# Protein content of a carbonate-washed peroxisomal membrane fraction from Hansenula polymorpha

Peroxisomes were isolated from Hansenula polymorpha (Ogataea parapolymorpha) homogenates on a sucrose gradient. Their membranes were then stripped of soluble and peripheral proteins with alkaline sodium carbonate, which leaves mainly integral membrane proteins. The aim was to find transporters in the peroxisomal membrane, which moves cofactors, substrates and products of peroxisomal enzymes. Several mitochondrial carriers were enriched, and localization studies showed that one of them, the phosphate carrier Mir1, long regarded as purely mitochondrial, sits on both mitochondria and peroxisomes.

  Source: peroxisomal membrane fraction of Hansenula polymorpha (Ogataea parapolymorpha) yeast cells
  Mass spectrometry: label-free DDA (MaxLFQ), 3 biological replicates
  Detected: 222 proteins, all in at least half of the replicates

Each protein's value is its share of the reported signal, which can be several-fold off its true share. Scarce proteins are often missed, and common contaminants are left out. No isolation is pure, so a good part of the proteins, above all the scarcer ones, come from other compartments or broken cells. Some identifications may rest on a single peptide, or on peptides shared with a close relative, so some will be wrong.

rank,gene,name,amount (%),seen in
1,HPODL_04602,Dihydroxyacetone synthase,19,3/3
2,HPODL_03886,Alcohol oxidase,14,3/3
3,HPODL_04241,Peroxisomal membrane protein PEX11,8.7,3/3
4,HPODL_00378,Mitochondrial outer membrane protein porin,6.2,3/3
5,HPODL_03487,Plasma membrane ATPase,3.6,3/3
6,HPODL_03187,Triosephosphate isomerase,3.2,3/3
7,HPODL_00974,Elongation factor 1-alpha,2.5,3/3
8,HPODL_03404,Putative peroxiredoxin-B,2.2,3/3
9,HPODL_02545,"ADP,ATP carrier protein",2.2,3/3
10,HPODL_04626,Catalase,1.8,3/3
11,HPODL_02989,Peroxisomal-coenzyme A synthetase,1.6,3/3
12,HPODL_03366,High-affinity glucose transporter SNF3,1.3,3/3
13,HPODL_01736,SAP domain-containing protein,1,3/3
14,HPODL_01109,Cation-transporting ATPase,0.69,3/3
15,HPODL_03145,Formate dehydrogenase,0.5,3/3
16,HPODL_02801,"ATP4, ATP synthase subunit 4, mitochondrial",0.46,3/3
17,HPODL_01130,Myo-inositol transporter,0.45,3/3
18,HPODL_03666,Alcohol dehydrogenase 2,0.44,3/3
19,HPODL_00794,Dolichyl-phosphate-mannose--protein mannosyltransferase,0.44,3/3
20,HPODL_02672,Functions in the SND pathway PHO88,0.38,3/3
21,HPODL_02343,Mitochondrial phosphate carrier protein,0.38,3/3
22,HPODL_02936,sphingolipid C(9)-methyltransferase,0.37,3/3
23,ACT,Actin,0.37,3/3
24,HPODL_00265,V-type proton ATPase subunit a,0.35,3/3
25,HPODL_03221,Glucose signaling factor 2,0.35,3/3
26,HPODL_02958,Coiled-coil domain-containing protein 47,0.35,3/3
27,HPODL_01147,Mitochondrial 2-oxodicarboxylate carrier 2,0.34,3/3
28,HPODL_00599,Endoplasmic reticulum transmembrane protein,0.33,3/3
29,HPODL_02610,"Cytochrome c1, heme protein, mitochondrial",0.32,3/3
30,HPODL_04567,Endosomal P24B protein,0.31,3/3
31,HPODL_01434,Uncharacterized protein,0.31,3/3
32,HPODL_02008,Transaldolase,0.3,3/3
33,HPODL_03446,Mitochondrial amino acid transporter,0.29,3/3
34,HPODL_04801,Prohibitin,0.29,3/3
35,HPODL_05352,Very-long-chain 3-oxoacyl-CoA reductase,0.29,3/3
36,HPODL_03235,Endoplasmic reticulum vesicle protein 25,0.27,3/3
37,HPODL_00293,"Potassium-activated aldehyde dehydrogenase, mitochondrial",0.27,3/3
38,HPODL_04483,Glycerol-3-phosphate/dihydroxyacetone phosphate dual substrate-specific sn-1 acyltransferase,0.26,3/3
39,HPODL_01437,"1,3-beta-D-glucan-UDP glucosyltransferase",0.25,3/3
40,HPODL_00949,U3 snoRNP protein involved in maturation of pre-18S rRNA,0.24,3/3
41,HPODL_00941,Peroxisomal membrane protein PMP47B,0.24,3/3
42,HPODL_02289,Transporter of the ATP-binding cassette (ABC) family involved in bile acid transport,0.23,3/3
43,HPODL_02096,Subunit Va of cytochrome c oxidase,0.23,3/3
44,HPODL_02224,Dolichyl-diphosphooligosaccharide--protein glycosyltransferase subunit WBP1,0.23,3/3
45,HPODL_03619,NADPH--cytochrome P450 reductase,0.23,3/3
46,HPODL_02007,Transaldolase,0.22,3/3
47,cox2,Cytochrome c oxidase subunit 2,0.22,3/3
48,HPODL_03301,Accumulation of dyads protein 2,0.22,3/3
49,HPODL_02119,40S ribosomal protein S18-A,0.21,3/3
50,HPODL_02909,Long chain fatty acyl-CoA synthetase,0.2,3/3
51,HPODL_02577,"ATP1, ATP synthase subunit alpha",0.2,3/3
52,HPODL_02512,60S ribosomal protein L20,0.19,3/3
53,HPODL_00353,Histone H2B,0.19,3/3
54,HPODL_01806,"ATP2, ATP synthase subunit beta",0.19,3/3
55,HPODL_03320,Protein transport protein SEC61 subunit alpha,0.18,3/3
56,HPODL_03482,60S ribosomal protein L4-B,0.17,3/3
57,HPODL_04944,60S ribosomal protein L3,0.17,3/3
58,HPODL_02632,Mitochondrial outer membrane protein OM45,0.17,3/3
59,HPODL_02661,F-type H+-transporting ATPase subunit f,0.17,3/3
60,HPODL_00523,Peptide hydrolase,0.15,3/3
61,HPODL_05157,Protein YOP1,0.15,3/3
62,HPODL_04654,Prohibitin,0.15,3/3
63,HPODL_00058,Phosphatidyl-N-methylethanolamine N-methyltransferase,0.15,3/3
64,HPODL_03838,Outer spore wall assembly protein SHE10,0.15,3/3
65,HPODL_02303,Dolichyl-phosphate-mannose--protein mannosyltransferase,0.15,3/3
66,HPODL_02723,"ATP7, ATP synthase subunit d, mitochondrial",0.15,3/3
67,HPODL_03574,Histone H2A,0.14,3/3
68,HPODL_03855,40S ribosomal protein S8,0.14,3/3
69,HPODL_01510,Mitochondrial import receptor subunit TOM40,0.14,3/3
70,HPODL_02923,40S ribosomal protein S3,0.13,3/3
71,HPODL_01397,Enoyl reductase that catalyzes the last step in each cycle of very long chain fatty acid elongation,0.13,3/3
72,cox1,Cytochrome c oxidase subunit 1,0.13,3/3
73,HPODL_00315,Multifunctional enzyme of the peroxisomal fatty acid beta-oxidation pathway,0.13,3/3
74,HPODL_01051,40S ribosomal protein S11-A,0.12,3/3
75,HPODL_01807,CAAX prenyl protease,0.12,3/3
76,HPODL_04370,60S ribosomal protein L12-A,0.11,3/3
77,HPODL_04245,Subunit of the Ssh1 translocon complex,0.11,3/3
78,HPODL_02805,40S ribosomal protein S9-B,0.11,3/3
79,HPODL_03351,Serine palmitoyltransferase 2,0.11,3/3
80,HPODL_02542,D-ribose-5-phosphate ketol-isomerase,0.11,3/3
81,HPODL_05365,MARVEL domain-containing protein,0.1,2/3
82,HPODL_03341,Aa_trans domain-containing protein,0.1,3/3
83,HPODL_04369,Autophagy-related protein 37,0.1,3/3
84,HPODL_05028,40S ribosomal protein S2,0.097,3/3
85,HPODL_04752,Uncharacterized protein,0.096,3/3
86,HPODL_02554,S-(hydroxymethyl)glutathione dehydrogenase,0.095,3/3
87,HPODL_02367,Ubiquitin-40S ribosomal protein S27a,0.093,3/3
88,HPODL_03379,Bud-specific protein with a potential role in membrane trafficking,0.093,3/3
89,HPODL_03439,Glycerol-3-phosphate O-acyltransferase 1,0.092,3/3
90,HPODL_04158,GTP-binding protein RHO1,0.091,3/3
91,HPODL_04663,60S ribosomal protein L18-A,0.09,3/3
92,HPODL_04777,ADP-ribosylation factor 1,0.088,3/3
93,HPODL_00785,40S ribosomal protein S13,0.087,3/3
94,HPODL_00661,Nuclear pore membrane glycoprotein,0.087,3/3
95,HPODL_01435,Ribosomal protein L15,0.084,3/3
96,HPODL_01575,Calnexin,0.084,3/3
97,HPODL_03156,Serine palmitoyltransferase 1,0.084,3/3
98,HPODL_00811,Sphingosine-1-phosphate lyase,0.081,3/3
99,HPODL_00753,MICOS complex subunit MIC10,0.081,3/3
100,HPODL_01791,Amine oxidase,0.08,2/3
101,GPD,Glyceraldehyde-3-phosphate dehydrogenase,0.079,3/3
102,HPODL_03163,GPI ethanolamine phosphate transferase 1,0.078,3/3
103,HPODL_02779,GTP-binding nuclear protein,0.076,3/3
104,HPODL_01617,Peroxisome assembly protein 12,0.076,2/3
105,HPODL_00706,Reticulon-like protein,0.072,3/3
106,RPS1,40S ribosomal protein S1,0.072,2/3
107,HPODL_04052,"Transporter, ABC superfamily (Breast cancer resistance protein)",0.072,2/3
108,HPODL_04593,Vacuolar protein 8,0.071,3/3
109,HPODL_02713,Acetyl-coenzyme A synthetase,0.071,3/3
110,HPODL_01784,MFS sugar transporter,0.069,3/3
111,HPODL_00750,Uncharacterized protein,0.068,3/3
112,HPODL_02449,TLC domain-containing protein,0.068,3/3
113,HPODL_03896,Phosphoinositide phosphatase SAC1,0.068,3/3
114,HPODL_00492,40S ribosomal protein S6,0.066,3/3
115,SEY1,Protein SEY1,0.065,3/3
116,HPODL_02049,FPP:FPP farnesyltransferase,0.065,3/3
117,HPODL_01191,40S ribosomal protein S14-B,0.064,2/3
118,HPODL_04254,Peroxisomal membrane protein PEX2,0.063,3/3
119,HPODL_04315,Tubulin alpha chain,0.061,3/3
120,HPODL_03932,60S ribosomal protein L28,0.061,3/3
121,HPODL_03441,Dolichyl-diphosphooligosaccharide--protein glycotransferase,0.06,3/3
122,HPODL_03472,Mitochondrial DNA replication protein YHM2,0.058,3/3
123,HPODL_04665,Peroxisomal membrane protein PEX8,0.056,2/3
124,HPODL_00277,60S ribosomal protein L10,0.055,3/3
125,HPODL_03364,60S ribosomal protein L23-A,0.055,2/3
126,HPODL_01958,Cytochrome P450 61,0.053,3/3
127,HPODL_01811,Phospholipid:diacylglycerol acyltransferase,0.052,3/3
128,HPODL_03059,Protein FMP42,0.052,3/3
129,HPODL_01263,Uncharacterized protein,0.052,2/3
130,HPODL_01799,GP-PDE domain-containing protein,0.051,2/3
131,atp6,"ATP6, ATP synthase subunit a",0.051,3/3
132,HPODL_00352,DUF4484 domain-containing protein,0.05,3/3
133,HPODL_04568,Endosomal cargo receptor,0.05,3/3
134,HPODL_04594,"Lon protease homolog 2, peroxisomal",0.049,2/3
135,HPODL_01524,60S ribosomal protein L9-B,0.048,3/3
136,HPODL_01682,"1,3-beta-glucanosyltransferase",0.047,3/3
137,HPODL_03618,Peroxin-3,0.047,3/3
138,HPODL_03725,Ribosomal protein L19,0.046,2/3
139,HPODL_02756,Component of the TOM (Translocase of outer membrane) complex,0.045,3/3
140,HPODL_05211,MFS-type drug efflux transporter P55,0.043,3/3
141,HPODL_03677,ATP-dependent RNA helicase eIF4A,0.042,3/3
142,HPODL_00540,PKS_ER domain-containing protein,0.042,2/3
143,HPODL_02853,Tubulin beta chain,0.04,3/3
144,HPODL_01265,40S ribosomal protein S4,0.039,2/3
145,HPODL_01611,1-acyl-sn-glycerol-3-phosphate acyltransferase,0.039,2/3
146,HPODL_04846,Mitochondrial inner membrane i-AAA protease supercomplex subunit YME1,0.039,3/3
147,HPODL_04278,Conserved hypothetical membrane protein,0.039,2/3
148,HPODL_00444,RING-type E3 ubiquitin transferase,0.038,2/3
149,RPS0,40S ribosomal protein S0,0.038,2/3
150,HPODL_02451,Translocation protein SEC62,0.036,3/3
151,HPODL_02193,Heat shock protein 70 2,0.034,3/3
152,HPODL_04376,Protein SRC1,0.034,3/3
153,HPODL_02333,Histone-glutamine methyltransferase,0.034,3/3
154,HPODL_00769,Protein ORM1,0.033,2/3
155,HPODL_02269,Peroxisomal membrane protein PEX13,0.032,2/3
156,HPODL_02761,Omp85 domain-containing protein,0.032,3/3
157,HPODL_01267,Dolichyl-phosphate-mannose--protein mannosyltransferase,0.032,3/3
158,HPODL_00256,"Mitochondrial external NADH dehydrogenase, a type II NAD(P)H:quinone oxidoreductase",0.031,3/3
159,HPODL_02146,acidPPc domain-containing protein,0.029,2/3
160,HPODL_01589,Signal peptidase complex subunit 2,0.028,2/3
161,HPODL_04143,"Essential subunit of Sec63 complex (Sec63p, Sec62p, Sec66p and Sec72p)",0.028,2/3
162,HPODL_03910,NADH-cytochrome b5 reductase,0.027,3/3
163,HPODL_03025,Putative band 7 family protein R614,0.026,2/3
164,HPODL_05240,Thioredoxin domain-containing protein,0.026,2/3
165,HPODL_02228,Conserved hypothetical secreted protein,0.026,2/3
166,HPODL_02567,Cell wall protein that contains a putative GPI-attachment site,0.024,2/3
167,HPODL_05170,Putative membrane protein,0.024,3/3
168,HPODL_01495,Aldehyde dehydrogenase,0.024,2/3
169,HPODL_03643,Vacuolar membrane protein that transits through the biosynthetic vacuolar protein sorting pathway,0.024,2/3
170,HPODL_04510,Mannan polymerase complexes subunit MNN9,0.024,3/3
171,HPODL_01874,Glucose-6-phosphate 1-epimerase,0.023,2/3
172,HPODL_00752,60S ribosomal protein L2,0.023,2/3
173,HPODL_00252,40S ribosomal protein S5,0.023,2/3
174,HPODL_03940,Glutathione peroxidase,0.023,3/3
175,HPODL_02666,Peroxisomal membrane protein PEX17,0.023,2/3
176,SEC11,Signal peptidase complex catalytic subunit SEC11,0.023,2/3
177,HPODL_05084,Putative membrane protein,0.022,3/3
178,HPODL_01926,Sphingosine N-acyltransferase LAC1,0.021,2/3
179,HPODL_00297,Synaptobrevin vamp-like protein,0.021,2/3
180,HPODL_00790,60S ribosomal protein L32,0.021,2/3
181,HPODL_03823,Mitochondrial protein import protein MAS5,0.02,3/3
182,HPODL_05236,Methylsterol monooxygenase,0.02,2/3
183,HPODL_00310,40S ribosomal protein S20,0.02,2/3
184,HPODL_04286,Nadh-ubiquinone oxidoreductase,0.02,2/3
185,HPODL_01485,Thioredoxin,0.02,2/3
186,HPODL_02301,Squalene epoxidase,0.019,3/3
187,HPODL_04050,Metallo-beta-lactamase domain-containing protein,0.019,2/3
188,HPODL_02817,Protein BMH2,0.018,2/3
189,ADK1,Adenylate kinase,0.018,3/3
190,HPODL_03870,Ras-related protein Rab7,0.018,2/3
191,HPODL_04833,Putative secreted protein,0.017,3/3
192,HPODL_04848,Zinc transporter,0.017,2/3
193,HPODL_03544,Transmembrane 9 superfamily member,0.016,3/3
194,HPODL_01917,Glycolipid 2-alpha-mannosyltransferase 1,0.016,3/3
195,HPODL_02138,Dolichyl-phosphate beta-glucosyltransferase,0.016,2/3
196,HPODL_04502,"3-ketoacyl-CoA thiolase A, peroxisomal",0.016,2/3
197,HPODL_04737,Guanine nucleotide-exchange factor SEC12,0.016,2/3
198,HPODL_04291,40S ribosomal protein S16,0.015,2/3
199,HPODL_02202,Heat shock protein SSB1,0.015,2/3
200,HPODL_00355,Sporulation protein RMD1,0.015,2/3
201,HPODL_03583,ER-derived vesicles protein ERV14,0.013,2/3
202,HPODL_00640,Glutamate carboxypeptidase II,0.013,2/3
203,HPODL_00200,Very long-chain fatty acid transport protein,0.012,2/3
204,HPODL_02018,"Mitochondrial external NADH dehydrogenase, a type II NAD(P)H:quinone oxidoreductase",0.012,3/3
205,HPODL_00596,60S ribosomal protein L31,0.012,2/3
206,HPODL_01235,"3-ketosphinganine reductase, catalyzes the second step in phytosphingosine synthesis",0.012,2/3
207,HPODL_04337,Alkylphosphocholine resistance protein LEM3,0.011,2/3
208,HPODL_01464,Acyl-CoA desaturase,0.011,2/3
209,HPODL_01381,PlsC domain-containing protein,0.011,2/3
210,HPODL_01771,"Mannan endo-1,6-alpha-mannosidase",0.01,2/3
211,HPODL_03299,"Gaa1-like, GPI transamidase component",0.01,2/3
212,HPODL_02032,Dihydrolipoyllysine-residue succinyltransferase,0.0099,2/3
213,HPODL_01740,Putative membrane protein,0.0094,2/3
214,HPODL_02219,Sphingolipid long chain base-responsive protein LSP1,0.0093,2/3
215,HPODL_02907,Mitochondrial import receptor subunit TOM70,0.0085,2/3
216,HPODL_04016,Mitochondrial dicarboxylate transporter,0.0084,3/3
217,HPODL_04937,Bile pigment transporter,0.0081,2/3
218,HPODL_02001,Endoplasmic reticulum chaperone BiP,0.0078,2/3
219,HPODL_02132,"GDP-Man:Man(3)GlcNAc(2)-PP-Dol alpha-1,2-mannosyltransferase",0.0075,2/3
220,HPODL_02690,Peroxisomal membrane protein PEX26,0.0073,2/3
221,HPODL_00338,DUF1279 domain-containing protein,0.0049,2/3
222,HPODL_03260,Protein SIP3,0.0049,2/3

The peroxisomal membrane protein PEX11 ranks near the top, and the peroxins Pex2 and Pex12 and the carrier PMP47B are also detected. The fraction is enriched rather than pure: mitochondrial porin, the ADP/ATP carrier, ER proteins and the plasma membrane ATPase are prominent. The abundant matrix enzymes alcohol oxidase and dihydroxyacetone synthase also remain despite the carbonate wash.